Title: Proteins in cells from the sediment of human mid-pregnancy amniotic fluid (1 to 193 of 2706)

Amniotic fluid was obtained by routine mid-pregnancy amniocentesis from pregnancies with severe antenatal hydronephrosis and from normal pregnancies. The cells collected in the fluid's sediment were analysed by label-free mass spectrometry. These cells are a mixture shed mainly from the fetal skin, amnion and urinary, respiratory and digestive tracts, together with some blood cells.

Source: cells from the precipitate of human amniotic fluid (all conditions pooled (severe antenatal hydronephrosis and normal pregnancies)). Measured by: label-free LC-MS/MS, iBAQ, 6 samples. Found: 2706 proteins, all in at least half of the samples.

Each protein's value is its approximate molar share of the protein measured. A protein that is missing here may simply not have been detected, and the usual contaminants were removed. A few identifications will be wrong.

rank,gene name,protein name,abundance (%),seen in
1,H4C1,Histone H4,6,6/6
2,VIM,Vimentin,4.8,6/6
3,ANXA2/ANXA2P2,Annexin A2,3.4,6/6
4,LGALS1,Galectin-1,1.7,6/6
5,KRT8,"Keratin, type II cytoskeletal 8",1.7,6/6
6,ANXA1,Annexin A1,1.5,6/6
7,S100A9,Protein S100-A9,1.5,6/6
8,S100A11,Protein S100-A11,1.3,6/6
9,S100A8,Protein S100-A8,1.1,6/6
10,CSTB,Cystatin-B,1.1,6/6
11,H2AC14/H2AC12/H2AJ/…,Histone H2A type 1-J,0.96,6/6
12,S100A6,Protein S100-A6,0.8,6/6
13,H3C1/H3-4,Histone H3.1,0.78,6/6
14,HSPD1,"60 kDa heat shock protein, mitochondrial",0.74,6/6
15,HNRNPA2B1,Heterogeneous nuclear ribonucleoproteins A2/B1,0.72,6/6
16,GAPDH,Glyceraldehyde-3-phosphate dehydrogenase,0.72,6/6
17,TMSB4X,Thymosin beta-4,0.7,6/6
18,HSPE1,"10 kDa heat shock protein, mitochondrial",0.67,6/6
19,CRNN,Cornulin,0.62,6/6
20,CALR,Calreticulin,0.61,6/6
21,KRT18,"Keratin, type I cytoskeletal 18",0.61,6/6
22,PFN1,Profilin-1,0.59,6/6
23,ATP5F1B,"ATP synthase F(1) complex subunit beta, mitochondrial",0.58,6/6
24,NPM1,Nucleophosmin,0.57,6/6
25,HSPB1,Heat shock protein beta-1,0.54,6/6
26,YWHAZ,14-3-3 protein zeta/delta,0.53,6/6
27,GSTP1,Glutathione S-transferase P,0.53,6/6
28,PPIA,Peptidyl-prolyl cis-trans isomerase A,0.53,6/6
29,RPLP1,Large ribosomal subunit protein P1,0.53,6/6
30,VDAC1,Non-selective voltage-gated ion channel VDAC1,0.49,6/6
31,LMNA,Prelamin-A/C,0.46,6/6
32,EEF1A1/EEF1A1P5,Elongation factor 1-alpha 1,0.44,6/6
33,HNRNPC,Heterogeneous nuclear ribonucleoproteins C1/C2,0.44,6/6
34,FABP5,Fatty acid-binding protein 5,0.44,6/6
35,ENO1,Alpha-enolase,0.44,6/6
36,PKM,Pyruvate kinase PKM,0.42,6/6
37,MDH2,"Malate dehydrogenase, mitochondrial",0.42,6/6
38,HNRNPA1/HNRNPA1L2,Heterogeneous nuclear ribonucleoprotein A1,0.42,6/6
39,S100A16,Protein S100-A16,0.42,6/6
40,CFL1,Cofilin-1,0.41,6/6
41,PPIB,Peptidyl-prolyl cis-trans isomerase B,0.4,6/6
42,S100A10,Protein S100-A10,0.39,6/6
43,HSPA5,Endoplasmic reticulum chaperone BiP,0.39,6/6
44,HSP90B1,Endoplasmin,0.37,6/6
45,H2BC14/H2BC15/H2BC9/…,Histone H2B type 1-M,0.36,6/6
46,TRMT112,Multifunctional methyltransferase subunit TRM112-like protein,0.35,3/6
47,ATP5F1A,"ATP synthase F(1) complex subunit alpha, mitochondrial",0.35,6/6
48,VDAC2,Non-selective voltage-gated ion channel VDAC2,0.35,6/6
49,TMPRSS11B,Transmembrane protease serine 11B,0.35,5/6
50,MIF,Macrophage migration inhibitory factor,0.34,6/6
51,RPLP2,Large ribosomal subunit protein P2,0.34,6/6
52,MYL6,Myosin light polypeptide 6,0.33,6/6
53,MT-CO3,Cytochrome c oxidase subunit 3,0.31,5/6
54,LDHA,L-lactate dehydrogenase A chain,0.31,6/6
55,PRDX1,Peroxiredoxin-1,0.3,6/6
56,PDIA3,Protein disulfide-isomerase A3,0.29,6/6
57,S100A14,Protein S100-A14,0.28,5/6
58,RPS12,Small ribosomal subunit protein eS12,0.26,6/6
59,ALDOA,Fructose-bisphosphate aldolase A,0.26,6/6
60,MT2A/MT1X/MT1G,Metallothionein-2,0.25,6/6
61,P4HB,Protein disulfide-isomerase,0.25,6/6
62,TAGLN2,Transgelin-2,0.25,6/6
63,TUBB,Tubulin beta chain,0.25,6/6
64,TPI1,Triosephosphate isomerase,0.25,6/6
65,HNRNPA3,Heterogeneous nuclear ribonucleoprotein A3,0.25,6/6
66,ALB,Albumin,0.24,5/6
67,LRRC59,Leucine-rich repeat-containing protein 59,0.24,6/6
68,PRDX3,"Thioredoxin-dependent peroxide reductase, mitochondrial",0.23,6/6
69,ERH,Enhancer of rudimentary homolog,0.23,6/6
70,CANX,Calnexin,0.23,6/6
71,ACTN4,Alpha-actinin-4,0.23,6/6
72,COX7A2,"Cytochrome c oxidase subunit 7A2, mitochondrial",0.23,6/6
73,HSPA9,"Stress-70 protein, mitochondrial",0.23,6/6
74,MT-CO2,Cytochrome c oxidase subunit 2,0.22,6/6
75,ITGB1,Integrin beta-1,0.22,6/6
76,EIF5A/EIF5A2/EIF5AL1,Eukaryotic translation initiation factor 5A-1,0.22,6/6
77,CALM3/CALM2/CALM1,Calmodulin-3,0.22,6/6
78,HNRNPK,Heterogeneous nuclear ribonucleoprotein K,0.21,6/6
79,RPL22,Large ribosomal subunit protein eL22,0.21,6/6
80,RPS8,Small ribosomal subunit protein eS8,0.21,6/6
81,BANF1,Barrier-to-autointegration factor,0.21,6/6
82,RAN,GTP-binding nuclear protein Ran,0.2,6/6
83,ATP5F1D,"ATP synthase F(1) complex subunit delta, mitochondrial",0.2,6/6
84,HNRNPD,Heterogeneous nuclear ribonucleoprotein D0,0.2,6/6
85,PHB1,Prohibitin 1,0.2,6/6
86,HSPA8,Heat shock cognate 71 kDa protein,0.2,6/6
87,PDIA6,Protein disulfide-isomerase A6,0.2,6/6
88,RPS14,Small ribosomal subunit protein uS11,0.19,6/6
89,CD59,CD59 glycoprotein,0.19,6/6
90,SFN,14-3-3 protein sigma,0.19,6/6
91,CRYAB,Alpha-crystallin B chain,0.19,5/6
92,PGK1,Phosphoglycerate kinase 1,0.19,6/6
93,CDC42,Cell division control protein 42 homolog,0.18,6/6
94,RPLP0/RPLP0P6,Large ribosomal subunit protein uL10,0.18,6/6
95,VTN,Vitronectin,0.18,5/6
96,UCHL1,Ubiquitin carboxyl-terminal hydrolase isozyme L1,0.18,6/6
97,RPL12,Large ribosomal subunit protein uL11,0.18,6/6
98,EEF2,Elongation factor 2,0.18,6/6
99,MYH9,Myosin-9,0.18,6/6
100,ALOX12,Polyunsaturated fatty acid lipoxygenase ALOX12,0.17,5/6
101,PRDX6,Peroxiredoxin-6,0.17,6/6
102,SERPINH1,Serpin H1,0.17,6/6
103,RPL36,Large ribosomal subunit protein eL36,0.16,6/6
104,H1-5,Histone H1.5,0.16,6/6
105,CKAP4,Cytoskeleton-associated protein 4,0.16,6/6
106,SERPINB2,Plasminogen activator inhibitor 2,0.16,5/6
107,CAV1,Caveolin-1,0.16,6/6
108,RPL27A,Large ribosomal subunit protein uL15,0.16,6/6
109,PGAM1,Phosphoglycerate mutase 1,0.16,6/6
110,RPL18,Large ribosomal subunit protein eL18,0.15,6/6
111,RAB7A,Ras-related protein Rab-7a,0.15,6/6
112,RPN2,Dolichyl-diphosphooligosaccharide--protein glycosyltransferase subunit 2,0.15,6/6
113,HNRNPU,Heterogeneous nuclear ribonucleoprotein U,0.15,6/6
114,ATP5F1C,"ATP synthase F(1) complex subunit gamma, mitochondrial",0.15,6/6
115,RPL30,Large ribosomal subunit protein eL30,0.15,6/6
116,RPS3A,Small ribosomal subunit protein eS1,0.15,6/6
117,RPS3,Small ribosomal subunit protein uS3,0.15,6/6
118,HNRNPL,Heterogeneous nuclear ribonucleoprotein L,0.15,6/6
119,SNRPC,U1 small nuclear ribonucleoprotein C,0.15,6/6
120,RPL27,Large ribosomal subunit protein eL27,0.14,6/6
121,FN1,Fibronectin,0.14,6/6
122,CSE1L,Exportin-2,0.14,6/6
123,C1QBP,"Complement component 1 Q subcomponent-binding protein, mitochondrial",0.14,6/6
124,RPSA,Small ribosomal subunit protein uS2,0.14,6/6
125,RPS20,Small ribosomal subunit protein uS10,0.14,6/6
126,LDHB,L-lactate dehydrogenase B chain,0.14,6/6
127,HMGA1,High mobility group protein HMG-I/HMG-Y,0.14,6/6
128,RPN1,Dolichyl-diphosphooligosaccharide--protein glycosyltransferase subunit 1,0.14,6/6
129,RAB11B/RAB11A,Ras-related protein Rab-11B,0.14,6/6
130,OCIAD2,OCIA domain-containing protein 2,0.13,6/6
131,RPS28,Small ribosomal subunit protein eS28,0.13,6/6
132,TUFM,"Elongation factor Tu, mitochondrial",0.13,6/6
133,YWHAE,14-3-3 protein epsilon,0.13,6/6
134,IDH2,"Isocitrate dehydrogenase [NADP], mitochondrial",0.13,6/6
135,PHB2,Prohibitin-2,0.13,6/6
136,SLC25A3,Solute carrier family 25 member 3,0.13,6/6
137,COX6B1,Cytochrome c oxidase subunit 6B1,0.13,6/6
138,ATP5MF,"ATP synthase F(0) complex subunit f, mitochondrial",0.13,6/6
139,GLS,"Glutaminase kidney isoform, mitochondrial",0.13,6/6
140,HSP90AB1,Heat shock protein HSP 90-beta,0.12,6/6
141,RACK1,Small ribosomal subunit protein RACK1,0.12,6/6
142,B2M,Beta-2-microglobulin,0.12,6/6
143,RPL9,Large ribosomal subunit protein uL6,0.12,6/6
144,COX4I1,"Cytochrome c oxidase subunit 4 isoform 1, mitochondrial",0.12,6/6
145,DAD1,Dolichyl-diphosphooligosaccharide--protein glycosyltransferase subunit DAD1,0.12,6/6
146,MARCKS,Myristoylated alanine-rich C-kinase substrate,0.12,6/6
147,JUP,Junction plakoglobin,0.12,6/6
148,SNRPD3,Small nuclear ribonucleoprotein Sm D3,0.12,6/6
149,HMGB1/HMGB1P1,High mobility group protein B1,0.11,6/6
150,YWHAQ,14-3-3 protein theta,0.11,6/6
151,PRKCSH,Glucosidase 2 subunit beta,0.11,6/6
152,DSTN,Destrin,0.11,6/6
153,SEC61G,Protein transport protein Sec61 subunit gamma,0.11,6/6
154,HNRNPM,Heterogeneous nuclear ribonucleoprotein M,0.11,6/6
155,RPL19,Large ribosomal subunit protein eL19,0.11,6/6
156,SRSF1,Serine/arginine-rich splicing factor 1,0.11,6/6
157,EBP,"3-beta-hydroxysteroid-Delta(8),Delta(7)-isomerase",0.11,6/6
158,CALU,Calumenin,0.11,6/6
159,NONO,Non-POU domain-containing octamer-binding protein,0.11,6/6
160,PRDX5,"Peroxiredoxin-5, mitochondrial",0.11,6/6
161,RPL35,Large ribosomal subunit protein uL29,0.11,6/6
162,ATP5PD,"ATP synthase peripheral stalk subunit d, mitochondrial",0.11,6/6
163,RPL7A,Large ribosomal subunit protein eL8,0.11,6/6
164,ANXA5,Annexin A5,0.11,6/6
165,RPL10/RPL10L,Large ribosomal subunit protein uL16,0.11,6/6
166,AKR1B1,Aldo-keto reductase family 1 member B1,0.11,6/6
167,SFPQ,"Splicing factor, proline- and glutamine-rich",0.11,6/6
168,RPL32,Large ribosomal subunit protein eL32,0.11,6/6
169,RPS15A,Small ribosomal subunit protein uS8,0.11,6/6
170,ATP5ME,"ATP synthase F(0) complex subunit e, mitochondrial",0.11,6/6
171,SNRPG/SNRPGP15,Small nuclear ribonucleoprotein G,0.11,5/6
172,PLEC,Plectin,0.11,6/6
173,ATP5PF,"ATP synthase peripheral stalk subunit F6, mitochondrial",0.11,6/6
174,RPL23A,Large ribosomal subunit protein uL23,0.11,6/6
175,A2ML1,Alpha-2-macroglobulin-like protein 1,0.1,5/6
176,PSAP,Prosaposin,0.1,6/6
177,DDOST,Dolichyl-diphosphooligosaccharide--protein glycosyltransferase 48 kDa subunit,0.1,6/6
178,TXN,Thioredoxin,0.1,6/6
179,PLA2G2A,"Phospholipase A2, membrane associated",0.1,5/6
180,RPL4,Large ribosomal subunit protein uL4,0.1,6/6
181,SRSF3,Serine/arginine-rich splicing factor 3,0.099,6/6
182,RAB6A/RAB6B,Ras-related protein Rab-6A,0.099,6/6
183,LMNB1,Lamin-B1,0.099,6/6
184,RPL29,Large ribosomal subunit protein eL29,0.099,6/6
185,S100P,Protein S100-P,0.099,5/6
186,FLNA,Filamin-A,0.099,6/6
187,FKBP1A,Peptidyl-prolyl cis-trans isomerase FKBP1A,0.099,6/6
188,ACTG1,"Actin, cytoplasmic 2",0.098,6/6
189,CD63,CD63 antigen,0.098,6/6
190,MAL2,Protein MAL2,0.098,5/6
191,ECHS1,"Enoyl-CoA hydratase, mitochondrial",0.097,6/6
192,TPT1,Translationally-controlled tumor protein,0.097,6/6
193,TPM3,Tropomyosin alpha-3 chain,0.096,6/6

Core histones, vimentin and annexins are among the most abundant proteins, alongside the simple-epithelial keratins 8 and 18 and many mitochondrial and ER chaperones typical of whole cells. Cornulin and TMPRSS11B reflect squamous epithelial cells shed into the fluid. The calprotectin subunits S100A8 and S100A9 are also high; they may come from neutrophils or from stressed epithelium, and the cell mix is likely to vary between samples.